## Klk5 Kallikrein c, Mus musculus

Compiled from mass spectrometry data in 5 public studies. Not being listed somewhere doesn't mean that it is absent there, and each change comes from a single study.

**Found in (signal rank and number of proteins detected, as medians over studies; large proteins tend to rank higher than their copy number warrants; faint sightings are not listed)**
* astrocytes	no. 3500 of 5500 (1 study)
* stomach	no. 4700 of 7700 (3 studies, 3700 to 5100)

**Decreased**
* RDEB vs wild type, 3-4 weeks old, in forepaws of mice: 2.5× (n=3)